Rattus norvegicus Alpha-1,3-mannosyl-glycoprotein 4-beta-N-acetylglucosaminyltransferase B (Mgat4b)

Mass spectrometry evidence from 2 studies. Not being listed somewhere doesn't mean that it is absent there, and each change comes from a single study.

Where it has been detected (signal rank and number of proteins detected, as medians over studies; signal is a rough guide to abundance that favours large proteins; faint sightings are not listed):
INS-1E cells [rank 2000 of 10000 (1 study)]

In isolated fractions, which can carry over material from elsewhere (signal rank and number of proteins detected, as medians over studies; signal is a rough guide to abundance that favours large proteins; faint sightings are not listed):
kidney, mitochondria [rank 110 of 810 (1 study)]
INS-1E cells, membranes [rank 1100 of 9300 (1 study)]
INS-1E cells, nucleus [rank 1800 of 9300 (1 study)]

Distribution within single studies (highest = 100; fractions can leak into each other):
fractions of INS-1E cells: membranes 100, nucleus 71, whole 47

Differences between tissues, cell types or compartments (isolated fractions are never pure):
Rattus norvegicus INS-1E cells; membrane fraction vs total lysate: 1.7x higher (n=3)